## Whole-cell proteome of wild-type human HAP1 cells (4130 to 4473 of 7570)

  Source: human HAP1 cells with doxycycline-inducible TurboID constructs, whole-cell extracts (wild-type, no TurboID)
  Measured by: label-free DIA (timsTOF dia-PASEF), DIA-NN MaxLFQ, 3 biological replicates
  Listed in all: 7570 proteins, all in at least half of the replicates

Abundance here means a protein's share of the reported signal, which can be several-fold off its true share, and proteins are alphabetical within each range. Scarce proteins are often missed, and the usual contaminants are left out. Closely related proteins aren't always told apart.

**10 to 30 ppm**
gene	protein_name
ABHD17C	Alpha/beta hydrolase domain-containing protein 17C
ACADS	Short-chain specific acyl-CoA dehydrogenase, mitochondrial
ACBD6	Acyl-CoA-binding domain-containing protein 6
ACBD7	Acyl-CoA-binding domain-containing protein 7
ACSL3	Fatty acid CoA ligase Acsl3
ACSL4	Long-chain-fatty-acid--CoA ligase 4
ACSS2	Acetyl-coenzyme A synthetase, cytoplasmic
ACTR6	Actin-related protein 6
ADA	Adenosine deaminase
ADGRE5	Adhesion G protein-coupled receptor E5
AGO2	Protein argonaute-2
AIF1L	Allograft inflammatory factor 1-like
AKAP13	A-kinase anchor protein 13
AKT2	RAC-beta serine/threonine-protein kinase
AMBRA1	Activating molecule in BECN1-regulated autophagy protein 1
ANAPC5	Anaphase-promoting complex subunit 5
ANKRD13A	Ankyrin repeat domain-containing protein 13A
APBA1	Amyloid-beta A4 precursor protein-binding family A member 1
ARFGEF2	Brefeldin A-inhibited guanine nucleotide-exchange protein 2
ARHGAP19	Rho GTPase-activating protein 19
ARL2BP	ADP-ribosylation factor-like protein 2-binding protein
ARL6IP4	ADP-ribosylation factor-like protein 6-interacting protein 4
ASF1B	Histone chaperone ASF1B
ASPH	Aspartyl/asparaginyl beta-hydroxylase
ASXL1	Polycomb group protein ASXL1
ATG7	Ubiquitin-like modifier-activating enzyme ATG7
ATL1	Atlastin-1
ATN1	Atrophin-1
ATR	Serine/threonine-protein kinase ATR
AVEN	Cell death regulator Aven
BCAM	Basal cell adhesion molecule
BCAR1	Breast cancer anti-estrogen resistance protein 1
BCL9	B-cell CLL/lymphoma 9 protein
BLM	RecQ-like DNA helicase BLM
BRD2	Bromodomain-containing protein 2
CA8	Carbonic anhydrase-related protein
CAMSAP2	Calmodulin-regulated spectrin-associated protein 2
CAND2	Cullin-associated NEDD8-dissociated protein 2
CBX8	Chromobox protein homolog 8
CCN2	CCN family member 2
CCNT1	Cyclin-T1
CD46	Membrane cofactor protein
CDC42EP3	Cdc42 effector protein 3
CDCA2	Cell division cycle-associated protein 2
CDCA4	Cell division cycle-associated protein 4
CDK13	Cyclin-dependent kinase 13
CDO1	Cysteine dioxygenase type 1
CDYL	Chromodomain Y-like protein
CEMIP2	Cell surface hyaluronidase CEMIP2
CENPI	Centromere protein I
CEPT1	Choline/ethanolaminephosphotransferase 1
CERS2	Ceramide synthase 2
CGN	Cingulin
CIP2A	Protein CIP2A
CKAP2	Cytoskeleton-associated protein 2
CNPY3	Protein canopy homolog 3
COA3	Cytochrome c oxidase assembly factor 3 homolog, mitochondrial
COG2	Conserved oligomeric Golgi complex subunit 2
COG7	Conserved oligomeric Golgi complex subunit 7
COG8	Conserved oligomeric Golgi complex subunit 8
COX16	Cytochrome c oxidase assembly protein COX16 homolog, mitochondrial
COX7A2L	Cytochrome c oxidase subunit 7A2-like, mitochondrial
CPNE8	Copine-8
CRIPT	Cysteine-rich PDZ-binding protein
CRYAB	Alpha-crystallin B chain
CST3	Cystatin-C
CTDP1	RNA polymerase II subunit A C-terminal domain phosphatase
CTSL	Procathepsin L
CUEDC2	CUE domain-containing protein 2
CXorf38	Uncharacterized protein CXorf38
DAG1	Dystroglycan 1
DAXX	Death domain-associated protein 6
DCAF8	DDB1- and CUL4-associated factor 8
DCAKD	Dephospho-CoA kinase domain-containing protein
DDRGK1	DDRGK domain-containing protein 1
DEGS1	Sphingolipid delta(4)-desaturase DES1
DHRS4	Dehydrogenase/reductase SDR family member 4
DIPK2A	Divergent protein kinase domain 2A
DIS3L2	DIS3-like exonuclease 2
DLX6	Homeobox protein DLX-6
DNAAF2	Protein kintoun
DNMBP	Dynamin-binding protein
ECE1	Endothelin-converting enzyme 1
ECSIT	Evolutionarily conserved signaling intermediate in Toll pathway, mitochondrial
EFHD1	EF-hand domain-containing protein D1
EGLN1	Egl nine homolog 1
EHBP1L1	EH domain-binding protein 1-like protein 1
EHMT1	Histone-lysine N-methyltransferase EHMT1
EIF1B	Eukaryotic translation initiation factor 1b
ELMO2	Engulfment and cell motility protein 2
ELOA	Elongin-A
ELP5	Elongator complex protein 5
EMC3	ER membrane protein complex subunit 3
EPHA2	Ephrin type-A receptor 2
EPHA4	Ephrin type-A receptor 4
EPHX1	Epoxide hydrolase 1
ERLIN1	Erlin-1
ESPL1	Separin
EXOC6B	Exocyst complex component 6B
FAM169A	Soluble lamin-associated protein of 75 kDa
FCF1	rRNA-processing protein FCF1 homolog
FHL3	Four and a half LIM domains protein 3
FLAD1	FAD synthase
FLYWCH2	FLYWCH family member 2
FOCAD	Focadhesin
FOXRED1	FAD-dependent oxidoreductase domain-containing protein 1
FTL	Ferritin light chain
FYTTD1	UAP56-interacting factor
GAA	Lysosomal alpha-glucosidase
GADD45GIP1	Large ribosomal subunit protein mL64
GADL1	Acidic amino acid decarboxylase GADL1
GALNT5	Polypeptide N-acetylgalactosaminyltransferase 5
GEMIN2	Gem-associated protein 2
GFER	FAD-linked sulfhydryl oxidase ALR
GFM2	Ribosome-releasing factor 2, mitochondrial
GINS1	DNA replication complex GINS protein PSF1
GMPPA	Mannose-1-phosphate guanylyltransferase regulatory subunit alpha
GNPAT	Dihydroxyacetone phosphate acyltransferase
GOLIM4	Golgi integral membrane protein 4
GPAA1	GPI-anchor transamidase component GPAA1
GPATCH8	G patch domain-containing protein 8
GRB10	Growth factor receptor-bound protein 10
GSE1	Genetic suppressor element 1
GTF2H4	General transcription factor IIH subunit 4
GXYLT1	Glucoside xylosyltransferase 1
HARS2	Histidine--tRNA ligase, mitochondrial
HAUS1	HAUS augmin-like complex subunit 1
HDAC9	Histone deacetylase 9
HDHD3	Haloacid dehalogenase-like hydrolase domain-containing protein 3
HEATR5A	HEAT repeat-containing protein 5A
HIKESHI	Protein Hikeshi
HJURP	Holliday junction recognition protein
HPF1	Histone PARylation factor 1
IFRD2	Interferon-related developmental regulator 2
IFT22	Intraflagellar transport protein 22 homolog
IFT25	Intraflagellar transport protein 25 homolog
INF2	Inverted formin-2
ING5	Inhibitor of growth protein 5
INTS5	Integrator complex subunit 5
IQGAP2	Ras GTPase-activating-like protein IQGAP2
IQGAP3	Ras GTPase-activating-like protein IQGAP3
ISCA1	Iron-sulfur cluster assembly 1 homolog, mitochondrial
KAT6A	Histone acetyltransferase KAT6A
KCT2	Keratinocyte-associated transmembrane protein 2
KCTD15	BTB/POZ domain-containing protein KCTD15
KIAA0319L	Dyslexia-associated protein KIAA0319-like protein
KIF14	Kinesin-like protein KIF14
KIF21A	Kinesin-like protein KIF21A
LCLAT1	Lysocardiolipin acyltransferase 1
LEMD3	Inner nuclear membrane protein Man1
LGR4	Leucine-rich repeat-containing G-protein coupled receptor 4
LIN28B	Protein lin-28 homolog B
LMAN2L	VIP36-like protein
LNPK	Endoplasmic reticulum junction formation protein lunapark
LRP1	Prolow-density lipoprotein receptor-related protein 1
LRRC57	Leucine-rich repeat-containing protein 57
LYN	Tyrosine-protein kinase Lyn
LYRM2	LYR motif-containing protein 2
LYSMD2	LysM and putative peptidoglycan-binding domain-containing protein 2
MACROD1	ADP-ribose glycohydrolase MACROD1
MAN2A2	Alpha-mannosidase 2x
MAP2K7	Dual specificity mitogen-activated protein kinase kinase 7
MAP3K7	Mitogen-activated protein kinase kinase kinase 7
MAPK9	Mitogen-activated protein kinase 9
MARK2	Serine/threonine-protein kinase MARK2
MAZ	Myc-associated zinc finger protein
MCM3AP	Germinal-center associated nuclear protein
MED21	Mediator of RNA polymerase II transcription subunit 21
MED25	Mediator of RNA polymerase II transcription subunit 25
MED8	Mediator of RNA polymerase II transcription subunit 8
MEF2D	Myocyte-specific enhancer factor 2D
MGMT	Methylated-DNA--protein-cysteine methyltransferase
MIA3	Transport and Golgi organization protein 1 homolog
MMADHC	Cobalamin trafficking protein CblD
MOCS2	Molybdopterin synthase catalytic subunit
MORC2	ATPase MORC2
MRPL14	Large ribosomal subunit protein uL14m
MRPL15	Large ribosomal subunit protein uL15m
MRPL27	Large ribosomal subunit protein bL27m
MRPL28	Large ribosomal subunit protein bL28m
MRPL37	Large ribosomal subunit protein mL37
MRPS12	Small ribosomal subunit protein uS12m
MRPS15	Small ribosomal subunit protein uS15m
MRPS24	Small ribosomal subunit protein uS3m
MTCL2	Microtubule cross-linking factor 2
MTMR6	Phosphatidylinositol-3,5-bisphosphate 3-phosphatase MTMR6
MTRR	Methionine synthase reductase
MYO18A	Unconventional myosin-XVIIIa
MYO9A	Unconventional myosin-IXa
MYOF	Myoferlin
NADSYN1	Glutamine-dependent NAD(+) synthetase
NANP	N-acylneuraminate-9-phosphatase
NAV1	Neuron navigator 1
NCOA4	Nuclear receptor coactivator 4
NCOA6	Nuclear receptor coactivator 6
NCOR1	Nuclear receptor corepressor 1
NCOR2	Nuclear receptor corepressor 2
NCS1	Neuronal calcium sensor 1
NCSTN	Nicastrin
NDE1	Nuclear distribution protein nudE homolog 1
NDUFB6	NADH dehydrogenase [ubiquinone] 1 beta subcomplex subunit 6
NDUFC2	NADH dehydrogenase [ubiquinone] 1 subunit C2
NEDD1	Protein NEDD1
NF1	Neurofibromin
NFIB	Nuclear factor 1 B-type
NGLY1	Peptide-N(4)-(N-acetyl-beta-glucosaminyl)asparagine amidase
NKAP	NF-kappa-B-activating protein
NKAPD1	Uncharacterized protein NKAPD1
NPC1	NPC intracellular cholesterol transporter 1
NRF1	Nuclear respiratory factor 1
NSMCE3	Non-structural maintenance of chromosomes element 3 homolog
NUMBL	Numb-like protein
OIP5	Protein Mis18-beta
OSBPL8	Oxysterol-binding protein-related protein 8
OTUD4	OTU domain-containing protein 4
OXA1L	Mitochondrial inner membrane protein OXA1L
OXR1	Oxidation resistance protein 1
P4HA2	Prolyl 4-hydroxylase subunit alpha-2
PATZ1	POZ-, AT hook-, and zinc finger-containing protein 1
PCYOX1L	Prenylcysteine oxidase 1-like
PDSS2	All trans-polyprenyl-diphosphate synthase PDSS2
PHC2	Polyhomeotic-like protein 2
PHKA1	Phosphorylase b kinase regulatory subunit alpha, skeletal muscle isoform
PIGS	GPI-anchor transamidase component PIGS
PIGT	GPI-anchor transamidase component PIGT
PIMREG	Protein PIMREG
PKP2	Plakophilin-2
PLGRKT	Plasminogen receptor (KT)
PLOD2	Procollagen-lysine,2-oxoglutarate 5-dioxygenase 2
PNKP	Bifunctional polynucleotide phosphatase/kinase
POLE2	DNA polymerase epsilon subunit 2
PPP1R9B	Neurabin-2
PRKD2	Serine/threonine-protein kinase D2
PSMG4	Proteasome assembly chaperone 4
PSRC1	Proline/serine-rich coiled-coil protein 1
PSTPIP2	Proline-serine-threonine phosphatase-interacting protein 2
PTK7	Inactive tyrosine-protein kinase 7
PUM2	Pumilio homolog 2
PYROXD1	Pyridine nucleotide-disulfide oxidoreductase domain-containing protein 1
RAB3A	Ras-related protein Rab-3A
RAB3B	Ras-related protein Rab-3B
RALGAPA1	Ral GTPase-activating protein subunit alpha-1
RANGRF	Ran guanine nucleotide release factor
RBM33	RNA-binding protein 33
RBM42	RNA-binding protein 42
RBPJ	Recombining binding protein suppressor of hairless
RCCD1	RCC1 domain-containing protein 1
RETREG3	Reticulophagy regulator 3
RHOC	Rho-related GTP-binding protein RhoC
RHOG	Rho-related GTP-binding protein RhoG
RIOX1	Ribosomal oxygenase 1
RLIG1	RNA ligase 1
RNF169	E3 ubiquitin-protein ligase RNF169
RNF213	E3 ubiquitin-protein ligase RNF213
RPP40	Ribonuclease P protein subunit p40
RRAGA	Ras-related GTP-binding protein A
RRAS2	Ras-related protein R-Ras2
RSBN1	Lysine-specific demethylase 9
RSRC1	Serine/Arginine-related protein 53
RTKN	Rhotekin
SAC3D1	SAC3 domain-containing protein 1
SAP130	Histone deacetylase complex subunit SAP130
SCLY	Selenocysteine lyase
SEC62	Translocation protein SEC62
SEC63	Translocation protein SEC63 homolog
SELENOI	Ethanolaminephosphotransferase 1
SELENOK	Selenoprotein K
SELENON	Selenoprotein N
SH3GL3	Endophilin-A3
SH3GLB2	Endophilin-B2
SH3RF1	E3 ubiquitin-protein ligase SH3RF1
SIL1	Nucleotide exchange factor SIL1
SKI	Ski oncogene
SLC25A10	Mitochondrial dicarboxylate carrier
SLC27A2	Long-chain fatty acid transport protein 2
SLC30A1	Proton-coupled zinc antiporter SLC30A1
SLC43A2	Large neutral amino acids transporter small subunit 4
SLC7A6OS	Probable RNA polymerase II nuclear localization protein SLC7A6OS
SMAP2	Stromal membrane-associated protein 2
SMG8	Nonsense-mediated mRNA decay factor SMG8
SNX18	Sorting nexin-18
SPIN1	Spindlin-1
SPTY2D1	Protein SPT2 homolog
SSH3	Protein phosphatase Slingshot homolog 3
STEAP3	Metalloreductase STEAP3
STX18	Syntaxin-18
TAF12	Transcription initiation factor TFIID subunit 12
TAF7	Transcription initiation factor TFIID subunit 7
TAMM41	Phosphatidate cytidylyltransferase, mitochondrial
TANC2	Protein TANC2
TAOK1	Serine/threonine-protein kinase TAO1
TBL2	Transducin beta-like protein 2
TCP11L1	T-complex protein 11-like protein 1
TERF2IP	Telomeric repeat-binding factor 2-interacting protein 1
TGFBR1	TGF-beta receptor type-1
THADA	tRNA (32-2'-O)-methyltransferase regulator THADA
THG1L	Probable tRNA(His) guanylyltransferase
TJAP1	Tight junction-associated protein 1
TM9SF4	Transmembrane 9 superfamily member 4
TMEM106B	Transmembrane protein 106B
TMEM165	Putative divalent cation/proton antiporter TMEM165
TMEM205	Transmembrane protein 205
TMEM230	Transmembrane protein 230
TOM1L1	TOM1-like protein 1
TOR1AIP1	Torsin-1A-interacting protein 1
TP53I3	Quinone oxidoreductase PIG3
TRAF2	TNF receptor-associated factor 2
TRAF3IP1	TRAF3-interacting protein 1
TRAPPC6B	Trafficking protein particle complex subunit 6B
TRERF1	Transcriptional-regulating factor 1
TRMT11	tRNA (guanine(10)-N(2))-methyltransferase TRMT11
TRUB2	Pseudouridylate synthase TRUB2, mitochondrial
TSC2	Tuberin
TSC22D1	TSC22 domain family protein 1
TSPYL1	Testis-specific Y-encoded-like protein 1
TTC14	Tetratricopeptide repeat protein 14
TTC19	Tetratricopeptide repeat protein 19, mitochondrial
TTI2	TELO2-interacting protein 2
TUBGCP4	Gamma-tubulin complex component 4
TUT1	Speckle targeted PIP5K1A-regulated poly(A) polymerase
UBE2F	NEDD8-conjugating enzyme UBE2F
UBR1	E3 ubiquitin-protein ligase UBR1
UNC13B	Protein unc-13 homolog B
URI1	Unconventional prefoldin RPB5 interactor 1
UTP11	Probable U3 small nucleolar RNA-associated protein 11
UTP23	rRNA-processing protein UTP23 homolog
VAC14	Protein VAC14 homolog
VLDLR	Very low-density lipoprotein receptor
VPS33B	Vacuolar protein sorting-associated protein 33B
VPS72	Vacuolar protein sorting-associated protein 72 homolog
VTI1B	Vesicle transport through interaction with t-SNAREs homolog 1B
WLS	Protein wntless homolog
XPO6	Exportin-6
ZBTB33	Transcriptional regulator Kaiso
ZBTB8OS	Protein archease
ZC3H4	Zinc finger CCCH domain-containing protein 4
ZDHHC13	Palmitoyltransferase ZDHHC13
ZFP36L2	mRNA decay activator protein ZFP36L2
ZMIZ2	Zinc finger MIZ domain-containing protein 2
ZNF217	Zinc finger protein 217
ZNF281	Zinc finger protein 281
ZNF592	Zinc finger protein 592
ZNHIT2	Zinc finger HIT domain-containing protein 2
ZNHIT3	Zinc finger HIT domain-containing protein 3